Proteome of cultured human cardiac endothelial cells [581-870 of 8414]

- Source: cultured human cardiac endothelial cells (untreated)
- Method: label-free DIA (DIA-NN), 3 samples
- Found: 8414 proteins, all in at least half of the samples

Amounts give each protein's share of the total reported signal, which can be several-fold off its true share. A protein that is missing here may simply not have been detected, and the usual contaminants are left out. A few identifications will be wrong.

rank	symbol	accession	share (%)
581	ANXA4	P09525	0.026
582	GLOD4	Q9HC38	0.026
583	SULF2	Q8IWU5	0.026
584	MAPK1	P28482	0.026
585	FKBP2	P26885	0.026
586	ATP5F1D	P30049	0.026
587	TUBB3	Q13509	0.026
588	PLIN3	O60664	0.026
589	LMNB1	P20700	0.026
590	ACAT1	P24752	0.026
591	NAGK	Q9UJ70	0.026
592	RBMX/RBMXL1	P38159	0.026
593	ATP2A2	P16615	0.026
594	RDX	P35241	0.026
595	SNX3	O60493	0.026
596	NAXE	Q8NCW5	0.026
597	PDLIM5	Q96HC4	0.026
598	LMNB2	Q03252	0.026
599	STX12	Q86Y82	0.025
600	CTNNA2/CTNNA1	P26232	0.025
601	SF3B1	O75533	0.025
602	PSMC2	P35998	0.025
603	PRDX4	Q13162	0.025
604	SRM	P19623	0.025
605	SGSH	P51688	0.025
606	TUBB2A/TUBB2B	Q13885	0.025
607	CNTNAP1	P78357	0.025
608	SNRNP70	P08621	0.025
609	SNRPD2	P62316	0.025
610	PRKAR1A	P10644	0.025
611	VDAC3	Q9Y277	0.025
612	MYH14	Q7Z406	0.025
613	ELAVL1	Q15717	0.025
614	MYOF	Q9NZM1	0.025
615	MARS1	P56192	0.025
616	GATD3	P0DPI2	0.025
617	PSMD2	Q13200	0.025
618	CNDP2	Q96KP4	0.025
619	ARL6IP5	O75915	0.025
620	RSU1	Q15404	0.024
621	SCRN1	Q12765	0.024
622	PUF60	Q9UHX1	0.024
623	BGN	P21810	0.024
624	VPS35	Q96QK1	0.024
625	LXN	Q9BS40	0.024
626	SYNCRIP	O60506	0.024
627	HLA-A	P04439	0.024
628	HMOX1	P09601	0.024
629	NIBAN2	Q96TA1	0.024
630	HEXA	P06865	0.024
631	DDX1	Q92499	0.024
632	NARS1	O43776	0.024
633	RPS24	P62847	0.024
634	GNB2	P62879	0.024
635	TIMM13	Q9Y5L4	0.024
636	RALA	P11233	0.024
637	SEC11A	P67812	0.024
638	PSMA6	P60900	0.024
639	ACTR1A	P61163	0.024
640	BASP1	P80723	0.024
641	RBBP4/RBBP7	Q09028	0.024
642	HNRNPAB	Q99729	0.024
643	GET3	O43681	0.024
644	AHNAK2	Q8IVF2	0.024
645	CNN2	Q99439	0.023
646	IMPDH2	P12268	0.023
647	FDPS	P14324	0.023
648	PAK2	Q13177	0.023
649	AK1	P00568	0.023
650	GAA	P10253	0.023
651	MMRN2	Q9H8L6	0.023
652	MARCKSL1	P49006	0.023
653	UROD	P06132	0.023
654	UGP2	Q16851	0.023
655	NPEPPS	P55786	0.023
656	SNRPGP15/SNRPG	A8MWD9	0.023
657	ATP1B3	P54709	0.023
658	BZW1	Q7L1Q6	0.023
659	EHD1	Q9H4M9	0.023
660	PSMC3	P17980	0.023
661	EIF4H	Q15056	0.023
662	S100A13	Q99584	0.023
663	CAPN1	P07384	0.023
664	CD151	P48509	0.023
665	UFD1	Q92890	0.023
666	AP2B1	P63010	0.023
667	SNRPD3	P62318	0.022
668	EIF2S2	P20042	0.022
669	ETF1	P62495	0.022
670	CTNND1	O60716	0.022
671	RRBP1	Q9P2E9	0.022
672	CTNNB1	P35222	0.022
673	PA2G4	Q9UQ80	0.022
674	DDX5	P17844	0.022
675	ADH5	P11766	0.022
676	PODXL	O00592	0.022
677	HNRNPA0	Q13151	0.022
678	FBLN1	P23142	0.022
679	VAMP5	O95183	0.022
680	EIF3H	O15372	0.022
681	CDV3	Q9UKY7	0.022
682	RPN2	P04844	0.022
683	RTRAF	Q9Y224	0.022
684	NUCB2	P80303	0.022
685	LTA4H	P09960	0.022
686	HNRNPR	O43390	0.022
687	MMP14	P50281	0.022
688	STRBP	Q96SI9	0.022
689	LSM3	P62310	0.022
690	OSTC	Q9NRP0	0.022
691	KYAT3	Q6YP21	0.022
692	PFKL	P17858	0.022
693	TIGAR	Q9NQ88	0.022
694	MYG1	Q9HB07	0.021
695	COPZ1	P61923	0.021
696	SSB	P05455	0.021
697	RUVBL1	Q9Y265	0.021
698	TXNDC12	O95881	0.021
699	TOR1AIP1	Q5JTV8	0.021
700	PSMD8	P48556	0.021
701	HSD17B10	Q99714	0.021
702	ARPC5L	Q9BPX5	0.021
703	SKP1	P63208	0.021
704	JPT1	Q9UK76	0.021
705	NAP1L4	Q99733	0.021
706	ACP1	P24666	0.021
707	DDX17	Q92841	0.021
708	AP2A1	O95782	0.021
709	USP5	P45974	0.021
710	FUS	P35637	0.021
711	FHL2	Q14192	0.021
712	PSMC6	P62333	0.021
713	GARS1	P41250	0.021
714	EIF4A2	Q14240	0.021
715	RBM3	P98179	0.021
716	RECQL	P46063	0.021
717	IKBIP	Q70UQ0	0.021
718	RAB1B	Q9H0U4	0.021
719	LIMS1	P48059	0.021
720	ALDH2	P05091	0.021
721	EIF3C	Q99613	0.021
722	NPEPPSL1/NPEPPS	A6NEC2	0.021
723	COL4A1	P02462	0.021
724	BLMH	Q13867	0.021
725	SYPL1	Q16563	0.021
726	EFHD2	Q96C19	0.021
727	PDIA5	Q14554	0.02
728	VASP	P50552	0.02
729	RPS27L	Q71UM5	0.02
730	CALD1	Q05682	0.02
731	REXO2	Q9Y3B8	0.02
732	H2AZ1/H2AZ2	P0C0S5	0.02
733	PALM2AKAP2	Q9Y2D5	0.02
734	MGST3	O14880	0.02
735	AK3	Q9UIJ7	0.02
736	DLST	P36957	0.02
737	GOLGA4	Q13439	0.02
738	CNPY2	Q9Y2B0	0.02
739	EIF3F	O00303	0.02
740	SEPTIN9	Q9UHD8	0.02
741	NNMT	P40261	0.02
742	IARS1	P41252	0.02
743	PCNA	P12004	0.02
744	GRN	P28799	0.02
745	DDX39B	Q13838	0.02
746	PPP1R14B	Q96C90	0.02
747	IDH2	P48735	0.02
748	CPNE1	Q99829	0.02
749	MOGS	Q13724	0.02
750	SLC25A24	Q6NUK1	0.02
751	EIF5B	O60841	0.02
752	PTGR1	Q14914	0.02
753	EIF2S3	P41091	0.02
754	MTCH2	Q9Y6C9	0.02
755	ALYREF	Q86V81	0.02
756	GBE1	Q04446	0.02
757	PLOD2	O00469	0.02
758	ELOB	Q15370	0.02
759	PPP1CA	P62136	0.02
760	TP53I3	Q53FA7	0.02
761	PGM2	Q96G03	0.02
762	PAICS	P22234	0.02
763	ETFB	P38117	0.02
764	DARS1	P14868	0.02
765	EIF2S1	P05198	0.019
766	PLOD3	O60568	0.019
767	MGP	P08493	0.019
768	ESYT1	Q9BSJ8	0.019
769	MATR3	P43243	0.019
770	HMOX2	P30519	0.019
771	UQCRFS1	P47985	0.019
772	MAP1LC3A	Q9H492	0.019
773	TMOD3	Q9NYL9	0.019
774	HCLS1	P14317	0.019
775	ATP6V1B1/ATP6V1B2	P15313	0.019
776	PPP1CC/PPP1CA/PPP1CB	P36873	0.019
777	DNM1L	O00429	0.019
778	SWAP70	Q9UH65	0.019
779	PSMA3	P25788	0.019
780	AIMP1	Q12904	0.019
781	HDLBP	Q00341	0.019
782	PRPF19	Q9UMS4	0.019
783	PSMD13	Q9UNM6	0.019
784	H1-0	P07305	0.019
785	EFEMP1	Q12805	0.019
786	ACTR1B/ACTR1A	P42025	0.019
787	ALDH18A1	P54886	0.019
788	VTA1	Q9NP79	0.019
789	S100A16	Q96FQ6	0.019
790	NUP93	Q8N1F7	0.019
791	UFM1	P61960	0.019
792	PSMB4	P28070	0.019
793	DECR1	Q16698	0.019
794	CAND1	Q86VP6	0.019
795	YWHAH	Q04917	0.019
796	SEC13	P55735	0.019
797	DDAH2	O95865	0.019
798	UBE2D3/UBE2D2	P61077	0.019
799	ATP6V1A	P38606	0.019
800	ITGAV	P06756	0.019
801	CHMP3	Q9Y3E7	0.019
802	DPM1	O60762	0.019
803	NAPA	P54920	0.019
804	CRK	P46108	0.019
805	ARSA	P15289	0.019
806	U2AF1	Q01081	0.019
807	RCC1	P18754	0.018
808	MAPK3	P27361	0.018
809	PSMD12	O00232	0.018
810	CFL2	Q9Y281	0.018
811	RAB11B	Q15907	0.018
812	MANF	P55145	0.018
813	SH3BGRL	O75368	0.018
814	IPO5	O00410	0.018
815	LRPPRC	P42704	0.018
816	RSL1D1	O76021	0.018
817	COL1A1	P02452	0.018
818	DLD	P09622	0.018
819	RALY	Q9UKM9	0.018
820	ACADVL	P49748	0.018
821	TMEM43	Q9BTV4	0.018
822	NECAP2	Q9NVZ3	0.018
823	HDGF	P51858	0.018
824	SAR1A	Q9NR31	0.018
825	PSMB6	P28072	0.018
826	EIF4B	P23588	0.018
827	CRIP1	P50238	0.018
828	RUVBL2	Q9Y230	0.018
829	SNTB2	Q13425	0.018
830	PSMD1	Q99460	0.018
831	LAMB1	P07942	0.018
832	EPRS1	P07814	0.018
833	LPP	Q93052	0.018
834	PSMD6	Q15008	0.018
835	PFDN6	O15212	0.018
836	LAMC1	P11047	0.018
837	NSF	P46459	0.018
838	SRP9	P49458	0.018
839	PYGB	P11216	0.018
840	ADAMTS4	O75173	0.018
841	ATP5PB	P24539	0.018
842	SNRPD1	P62314	0.018
843	PSMD7	P51665	0.018
844	TAX1BP3	O14907	0.018
845	GLG1	Q92896	0.018
846	BOD1L1	Q8NFC6	0.018
847	LGALS3	P17931	0.017
848	EDF1	O60869	0.017
849	STOML2	Q9UJZ1	0.017
850	SERBP1	Q8NC51	0.017
851	NAA15	Q9BXJ9	0.017
852	ILK	Q13418	0.017
853	NUDT21	O43809	0.017
854	ITGA2	P17301	0.017
855	UBE2K	P61086	0.017
856	GDI1	P31150	0.017
857	IFITM1/IFITM3/IFITM2	P13164	0.017
858	DDB1	Q16531	0.017
859	FBLIM1	Q8WUP2	0.017
860	PSMC5	P62195	0.017
861	ADRM1	Q16186	0.017
862	DNAJC3	Q13217	0.017
863	ARL8B	Q9NVJ2	0.017
864	NDUFV2	P19404	0.017
865	AIMP2	Q13155	0.017
866	PGRMC1	O00264	0.017
867	UGGT1	Q9NYU2	0.017
868	COX7A2	P14406	0.017
869	KIF5C/KIF5B	O60282	0.017
870	DYNLL1	P63167	0.017